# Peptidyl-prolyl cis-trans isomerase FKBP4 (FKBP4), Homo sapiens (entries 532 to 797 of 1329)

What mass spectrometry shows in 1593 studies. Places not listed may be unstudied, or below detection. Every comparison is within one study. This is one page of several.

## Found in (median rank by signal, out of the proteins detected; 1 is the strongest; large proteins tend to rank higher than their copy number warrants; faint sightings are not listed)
• DU145 cells	rank 800 of 6200 (2 studies, 790 to 820)
• exocrine pancreas	rank 780 of 5800 (2 studies, 640 to 920)
• Hs 578T cells	rank 780 of 5800 (1 study)
• sperm	rank 530 of 2600 (9 studies, middle half 440 to 610)
• TIG-3 cells	rank 850 of 6700 (1 study)
• NALM-6 cells	rank 940 of 8100 (1 study)
• SiHa cells	rank 390 of 1400 (1 study)
• SW1710 cells	rank 520 of 2500 (1 study)
• RPE1 cells	rank 580 of 3000 (5 studies, 240 to 1200)
• tumor interstitial fluid	rank 500 of 2200 (1 study)
• QH cells	rank 620 of 3500 (1 study)
• HEK293T cells (Homo sapiens with Human immunodeficiency virus 1)	rank 300 of 800 (1 study)
• glioblastoma tumor	rank 590 of 3100 (1 study)
• umbilical cord blood	rank 500 of 2200 (1 study)
• KURAMOCHI cells	rank 760 of 5100 (1 study)
• OSU-CLL cells	rank 310 of 840 (1 study)
• colon mucosa	rank 650 of 3700 (4 studies, 540 to 830)
• AML blasts	rank 810 of 5800 (2 studies, 720 to 900)
• prostate	rank 540 of 2500 (4 studies, 360 to 790)
• pancreatic tumor epithelium	rank 600 of 3200 (1 study)
• osteoblasts	rank 910 of 7100 (1 study)
• ventricular zone	rank 550 of 2600 (1 study)
• kidney tubulointerstitium	rank 890 of 6800 (1 study)
• aortic smooth muscle cells	rank 780 of 5300 (1 study)
• OV231 cells	rank 920 of 7200 (1 study)
• cancer-associated fibroblasts	rank 890 of 6700 (2 studies, 870 to 910)
• peripheral blood leukemia cells	rank 820 of 5600 (3 studies, 600 to 1000)
• hCMEC/D3 cells	rank 810 of 5500 (2 studies, 760 to 860)
• naive B cells	rank 630 of 3300 (2 studies, 370 to 890)
• ascending colon	rank 520 of 2300 (1 study)
• intestinal organoid monolayers (Homo sapiens with microbial community)	rank 880 of 6300 (1 study)
• prefrontal cortex	rank 450 of 1600 (3 studies, 400 to 710)
• THP-1 cells	rank 740 of 4400 (19 studies, middle half 380 to 1200)
• testicular peritubular cells	rank 570 of 2600 (2 studies, 500 to 640)
• glioblastoma	rank 660 of 3400 (8 studies, middle half 390 to 940)
• cortical plate	rank 580 of 2600 (1 study)
• 3D bone model	rank 670 of 3300 (1 study)
• triple-negative breast cancer cells	rank 550 of 2300 (1 study)
• parietal cortex	rank 710 of 3700 (1 study)
• jejunal enteroids	rank 960 of 6700 (1 study)
• fibroblasts	rank 890 of 5700 (6 studies, 620 to 1300)
• iPSC-derived cardioids	rank 790 of 4600 (1 study)
• low-density neutrophils	rank 670 of 3200 (1 study)
• bone marrow mesenchymal stem cells	rank 740 of 4000 (3 studies, 490 to 1000)
• iPSC-derived microglia	rank 820 of 4800 (4 studies, 190 to 1200)
• pheochromocytoma cells	rank 710 of 3600 (1 study)
• meibomian gland carcinoma cells	rank 720 of 3800 (1 study)
• lung	rank 910 of 5800 (5 studies, 570 to 2100)
• frontal cortex	rank 710 of 3500 (6 studies, 450 to 970)
• fibroblasts (Homo sapiens with Human betaherpesvirus 5)	rank 990 of 6900 (1 study)
• Hs68 cells	rank 410 of 1200 (1 study)
• entorhinal cortex	rank 830 of 4800 (1 study)
• pancreatic tumor	rank 860 of 5100 (4 studies, 620 to 1100)
• SNU-387 cells	rank 960 of 6300 (2 studies, 760 to 1100)
• U-87 MG cells	rank 860 of 5200 (4 studies, 340 to 1300)
• monocyte-derived dendritic cells	rank 550 of 2100 (1 study)
• breast cell lines	rank 580 of 2300 (1 study)
• kidney tubules	rank 850 of 5000 (1 study)
• aortic endothelial cells	rank 950 of 6100 (2 studies, 920 to 980)
• naive T cells	rank 890 of 5400 (1 study)
• exocrine pancreas parenchyma	rank 600 of 2500 (1 study)
• nasal epithelium ALI culture (Homo sapiens with Severe acute respiratory syndrome coronavirus 2)	rank 800 of 4300 (1 study)
• urinary bladder	rank 670 of 3100 (2 studies, 460 to 880)
• nasal epithelium ALI culture	rank 800 of 4300 (1 study)
• liver endothelial cells	rank 1100 of 8400 (1 study)
• brainstem	rank 780 of 4000 (1 study)
• chronic lymphocytic leukemia cells	rank 760 of 3800 (3 studies, 590 to 1100)
• pancreas	rank 740 of 3600 (6 studies, 590 to 2400)
• alveolar type 2 epithelial cells	rank 630 of 2600 (1 study)
• mural thrombus	rank 520 of 1700 (1 study)
• hTERT-BJ-5ta fibroblasts	rank 600 of 2300 (1 study)
• pelvis bone marrow	rank 930 of 5500 (1 study)
• intrahepatic cholangiocarcinoma cell lines	rank 650 of 2700 (1 study)
• skin fibroblasts	rank 790 of 3900 (10 studies, middle half 580 to 1200)
• high-grade glioma	rank 740 of 3500 (2 studies, 500 to 980)
• Huh-7 Lunet cells	rank 660 of 2700 (1 study)
• lung endothelial cells	rank 1200 of 8500 (1 study)
• peripheral blood AML blasts	rank 940 of 5500 (1 study)
• seminal plasma	rank 350 of 780 (1 study)
• hepatic progenitor cells	rank 740 of 3400 (1 study)
• 3D intestinal model (Homo sapiens with Entamoeba histolytica)	rank 450 of 1200 (1 study)
• colon	rank 850 of 4300 (8 studies, middle half 640 to 1100)
• induced regulatory T cells	rank 760 of 3500 (1 study)
• blood outgrowth endothelial cells	rank 1200 of 8300 (1 study)
• glioblastoma stem cells	rank 700 of 2900 (2 studies, 150 to 1200)
• cholangiocytes	rank 1100 of 7500 (1 study)
• lens	rank 380 of 880 (2 studies, 310 to 460)
• adipocytes	rank 720 of 3000 (1 study)
• pancreatic ductal adenocarcinoma xenograft (Homo sapiens with Mus musculus)	rank 690 of 2800 (1 study)
• Purkinje cells	rank 760 of 3400 (1 study)
• podocytes	rank 670 of 2700 (2 studies, 450 to 900)
• vertebra	rank 990 of 5700 (1 study)
• iPSC-derived endothelial cells	rank 1100 of 6700 (1 study)
• memory T cells	rank 970 of 5500 (1 study)
• H292 cells	rank 540 of 1700 (1 study)
• epidermis	rank 590 of 2100 (4 studies, 400 to 1500)
• organotypic epidermis	rank 1100 of 6700 (1 study)
• foreskin fibroblasts	rank 720 of 3000 (3 studies, 700 to 1500)
• substantia nigra	rank 920 of 4800 (3 studies, 690 to 980)
• NUGC-4 cells	rank 640 of 2300 (1 study)
• oral squamous cell carcinoma tissue	rank 550 of 1700 (1 study)
• pelvis	rank 990 of 5400 (1 study)
• PEO1 cells	rank 1100 of 6300 (1 study)
• occipital cortex	rank 830 of 3800 (1 study)
• hepatic stellate cells	rank 1100 of 6400 (1 study)
• articular chondrocytes	rank 1100 of 7200 (1 study)
• thyroid gland	rank 860 of 4100 (2 studies, 520 to 1200)
• RH36 cells	rank 880 of 4300 (1 study)
• cardiac endothelial cells	rank 1200 of 8400 (1 study)
• HCC38 cells	rank 420 of 960 (1 study)
• Caki-1 cells	rank 640 of 2200 (3 studies, 290 to 670)
• liver metastasis	rank 1100 of 7000 (1 study)
• pancreatic islets	rank 940 of 4700 (3 studies, 490 to 970)
• lung tumor	rank 940 of 4700 (5 studies, 520 to 1500)
• THP-1 cells (Homo sapiens with Semliki Forest virus)	rank 960 of 4900 (1 study)
• skeletal muscle organoids	rank 420 of 920 (1 study)
• kidney endothelial cells	rank 1300 of 8500 (1 study)
• hippocampus	rank 890 of 4100 (4 studies, 470 to 1200)
• stratum corneum	rank 820 of 3500 (1 study)
• MKN45 cells	rank 690 of 2400 (1 study)
• HMC3 cells	rank 1300 of 8100 (2 studies, 760 to 1700)
• vertebra bone marrow	rank 1000 of 5400 (1 study)
• CD4+ T cells	rank 1000 of 5200 (4 studies, 840 to 1800)
• epithelial cells	rank 750 of 2900 (1 study)
• adipose tissue mast cells	rank 770 of 3000 (1 study)
• SGBS preadipocytes	rank 720 of 2600 (1 study)
• SNU-475 cells	rank 460 of 1000 (1 study)
• red blood cells	rank 410 of 840 (3 studies, 370 to 500)
• RS4;11 cells	rank 1100 of 5800 (1 study)
• monocyte-derived macrophages	rank 1000 of 5000 (8 studies, middle half 810 to 1300)
• iPSC-derived astrocytes	rank 1200 of 6800 (4 studies, 830 to 1500)
• SK-OV-3 cells	rank 910 of 3900 (5 studies, 650 to 1200)
• honeycomb cyst airway	rank 860 of 3500 (1 study)
• reticulocytes	rank 500 of 1200 (1 study)
• glioblastoma primary cells	rank 820 of 3200 (1 study)
• iPSC-derived cardiomyocytes	rank 990 of 4600 (8 studies, middle half 670 to 1100)
• RPMI-8226 cells	rank 1000 of 4900 (3 studies, 330 to 1100)
• HFF-1 cells (Homo sapiens with Human betaherpesvirus 5)	rank 1000 of 5100 (1 study)
• myoblasts	rank 760 of 2700 (2 studies, 450 to 1100)
• breast milk	rank 320 of 460 (1 study)
• coronary artery endothelial cells	rank 930 of 3900 (4 studies, 220 to 960)
• primary hepatocytes	rank 1000 of 4900 (3 studies, 660 to 1100)
• proximal tubular epithelial cells	rank 1200 of 6400 (1 study)
• brain	rank 1000 of 4500 (4 studies, 740 to 1300)
• synovial membrane	rank 1300 of 7000 (1 study)
• mature monocyte-derived dendritic cells	rank 930 of 3800 (1 study)
• CuFi-5 cells	rank 920 of 3700 (1 study)
• CD8+ T cells	rank 740 of 2400 (4 studies, 510 to 1100)
• paraganglioma	rank 900 of 3500 (1 study)
• temporal cortex	rank 1100 of 4800 (2 studies, 1000 to 1100)
• placental villi (Homo sapiens with Zika virus)	rank 880 of 3200 (1 study)
• cytotrophoblast progenitor cells	rank 830 of 2900 (1 study)
• cardiac organoids	rank 1100 of 5200 (2 studies, 1100 to 1200)
• mature monocyte-derived dendritic cells (Homo sapiens with human herpesvirus 1)	rank 950 of 3800 (1 study)
• bone marrow mesenchymal progenitor cells	rank 910 of 3500 (1 study)
• adrenal gland	rank 1200 of 6300 (3 studies, 1100 to 1300)
• esophageal epithelium	rank 780 of 2500 (1 study)
• brain parenchyma	rank 370 of 570 (1 study)
• olfactory bulb	rank 860 of 3000 (2 studies, 580 to 1100)
• liver	rank 1100 of 4700 (21 studies, middle half 800 to 1400)
• CD3+ T cells	rank 880 of 3100 (1 study)
• tonsil	rank 1100 of 5000 (1 study)
• dentate gyrus	rank 1100 of 4900 (1 study)
• LN-18 cells	rank 750 of 2300 (1 study)
• monocyte-derived mature dendritic cells	rank 990 of 3900 (1 study)
• HSMM-C3 cells	rank 1000 of 4100 (1 study)
• HFF-1 cells	rank 1100 of 4700 (4 studies, 950 to 1400)
• tear fluid	rank 830 of 2700 (6 studies, 440 to 1200)
• olfactory neuroepithelial cells	rank 870 of 2900 (1 study)
• skin-derived mast cells	rank 1000 of 4100 (1 study)
• bone marrow reticulocytes	rank 670 of 1700 (1 study)
• endothelial colony forming cells	rank 1500 of 8300 (1 study)
• monocyte-derived mature dendritic cells (Homo sapiens with Human alphaherpesvirus 1)	rank 1000 of 3900 (1 study)
• monocyte-derived mature dendritic cells (Homo sapiens with Human alphaherpesvirus 2)	rank 1000 of 3900 (1 study)
• skin tumor	rank 1300 of 6500 (1 study)
• white matter	rank 830 of 2600 (5 studies, 250 to 980)
• mature monocyte-derived dendritic cells (Homo sapiens with human herpesvirus 2)	rank 1000 of 3800 (1 study)
• oral squamous cell carcinoma	rank 1100 of 4600 (1 study)
• bone marrow stromal cells	rank 880 of 2800 (2 studies, 760 to 990)
• WI-38 cells	rank 830 of 2500 (1 study)
• colorectal adenoma	rank 1200 of 5200 (2 studies, 1000 to 1400)
• liver spheroids	rank 1300 of 5900 (1 study)
• iPSC-derived macrophages	rank 1100 of 4500 (4 studies, 730 to 1900)
• ovary	rank 1000 of 3600 (2 studies)
• kidney	rank 930 of 3100 (8 studies, middle half 650 to 1100)
• vertebral bone marrow	rank 470 of 760 (1 study)
• bile	rank 760 of 2000 (2 studies, 660 to 860)
• LGG275 astrocytoma cells	rank 1200 of 5300 (1 study)
• upper respiratory tract swabs (Homo sapiens with Severe acute respiratory syndrome coronavirus 2)	rank 590 of 1200 (1 study)
• THP-1 macrophages	rank 1200 of 4800 (9 studies, middle half 1100 to 1300)
• SK-HEP-1 cells	rank 1000 of 3600 (1 study)
• KGN cells	rank 1100 of 4100 (3 studies, 800 to 1300)
• IMR-90 cells	rank 1500 of 7500 (1 study)
• B cells	rank 920 of 2900 (3 studies, 890 to 1600)
• CHP-212 cells	rank 750 of 1900 (1 study)
• conventional CD4+ T cells	rank 940 of 3000 (1 study)
• cartilage chondrocytes	rank 960 of 3100 (1 study)
• olfactory mucosa	rank 1000 of 3300 (1 study)
• ileum	rank 1000 of 3500 (1 study)
• HFF-1 cells (Homo sapiens with Monkeypox virus)	rank 950 of 3000 (1 study)
• differentiated neurons	rank 980 of 3200 (1 study)
• adipose-derived stem cells	rank 960 of 3100 (1 study)
• H441 cells	rank 1500 of 7600 (3 studies, 990 to 1600)
• Huh7 cells (Homo sapiens with Zika virus)	rank 750 of 1800 (1 study)
• placental villi	rank 1000 of 3200 (1 study)
• bone marrow	rank 1100 of 3800 (2 studies)
• anterior lens capsule	rank 1300 of 5500 (1 study)
• right atrium	rank 1300 of 5200 (2 studies)
• cardiac fibroblasts	rank 1000 of 3200 (2 studies, 940 to 1100)
• soleus muscle	rank 1200 of 4700 (2 studies, 700 to 1700)
• breast lobules	rank 540 of 900 (1 study)
• teratoma	rank 1000 of 3400 (1 study)
• perirhinal cortex	rank 1300 of 4900 (1 study)
• skin	rank 1100 of 3400 (11 studies, middle half 890 to 1200)
• regulatory T cells	rank 1000 of 3100 (1 study)
• carotid atherosclerotic plaque	rank 1200 of 4400 (1 study)
• Tig120 fibroblasts	rank 1100 of 3500 (1 study)
• distal colon	rank 720 of 1600 (1 study)
• proximal colon	rank 720 of 1600 (1 study)
• C3A cells	rank 1100 of 3400 (1 study)
• CA1 region of hippocampus	rank 1300 of 5300 (1 study)
• lung adenocarcinoma cells	rank 1500 of 7100 (2 studies, 200 to 2900)
• lymph node perfusate	rank 700 of 1500 (1 study)
• spleen	rank 1100 of 3200 (1 study)
• colon submucosa/wall	rank 1000 of 3000 (1 study)
• skin mast cells	rank 1000 of 2900 (1 study)
• neural retina	rank 540 of 810 (1 study)
• dermal fibroblasts	rank 1400 of 5300 (10 studies, middle half 1100 to 1700)
• trigeminal ganglion	rank 900 of 2300 (1 study)
• HSC-6 cells	rank 1100 of 3200 (1 study)
• coronary artery smooth muscle cells	rank 1200 of 3800 (1 study)
• astrocytes (Homo sapiens with Human immunodeficiency virus 1 with Severe acute respiratory syndrome coronavirus 2)	rank 1400 of 5600 (1 study)
• HFE145 cells	rank 930 of 2400 (1 study)
• HEK293T cells (Homo sapiens with Human immunodeficiency virus 2)	rank 550 of 820 (1 study)
• Huh7 cells (Homo sapiens with Poliovirus)	rank 810 of 1800 (1 study)
• cardiac microtissue	rank 1100 of 3300 (1 study)
• hepatocytes	rank 1100 of 3500 (7 studies, 550 to 1500)
• motor cortex	rank 1100 of 3000 (1 study)
• MDA-MB-435 cells	rank 870 of 2000 (1 study)
• skin dermal-epidermal junction	rank 590 of 920 (1 study)
• astrocytes (Homo sapiens with Severe acute respiratory syndrome coronavirus 2)	rank 1500 of 5600 (1 study)
• skull bone marrow	rank 1300 of 4300 (1 study)
• monocytes (Homo sapiens with Zika virus)	rank 1000 of 2800 (1 study)
• transplanted colon organoids	rank 1300 of 4700 (1 study)
• left atrium	rank 1400 of 5300 (1 study)
• gingival fibroblasts (Homo sapiens with Human alphaherpesvirus 1)	rank 1400 of 5200 (1 study)
• medulla oblongata	rank 1100 of 2900 (1 study)
• Huh7 cells (Homo sapiens with Dengue virus)	rank 850 of 1800 (1 study)
• gingival crevicular fluid (Homo sapiens with microbial community)	rank 990 of 2500 (1 study)
• valve interstitial cells	rank 1700 of 7600 (1 study)
• skull	rank 1300 of 4200 (2 studies, 1200 to 1400)
• iPSC-derived skeletal muscle cells	rank 690 of 1200 (1 study)
• synovial fibroblasts	rank 1600 of 6000 (1 study)
• thoracic aorta	rank 1700 of 6800 (1 study)
• endometrial stromal cells	rank 740 of 1300 (1 study)
• bone marrow mesenchymal stromal cells	rank 1400 of 4800 (2 studies, 1400 to 1500)
• hepatocyte-like cells	rank 1200 of 3300 (1 study)
• cultured adipocytes	rank 1600 of 6000 (1 study)
• CD8+ T cell clones	rank 1100 of 2800 (1 study)
• embryo	rank 730 of 1200 (1 study)
• bronchoalveolar lavage fluid	rank 910 of 1800 (3 studies, 97 to 1400)
• amygdala	rank 880 of 1700 (1 study)
• mitral valve	rank 1200 of 3000 (1 study)
• hepatocyte spheroids	rank 1200 of 3200 (3 studies, 670 to 1500)
• blood platelets	rank 1400 of 4100 (1 study)
• stem cell-derived islets	rank 1500 of 4700 (1 study)